Title: argB (Acetylglutamate kinase), Streptomyces coelicolor [Q9L1A3]

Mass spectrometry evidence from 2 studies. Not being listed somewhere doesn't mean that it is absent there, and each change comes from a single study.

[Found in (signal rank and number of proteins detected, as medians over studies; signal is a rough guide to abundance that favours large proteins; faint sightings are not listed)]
* cultured cells — no. 1200 of 1700 (1 study)

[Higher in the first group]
* strain 2H1I vs wild type — Streptomyces coelicolor colonies grown on SFM agar — 280× (n=3)
* strain 8H1B vs wild type — Streptomyces coelicolor colonies grown on SFM agar — 8.3× (n=3)
* strain 9H1A vs wild type — Streptomyces coelicolor colonies grown on SFM agar — 270× (n=3)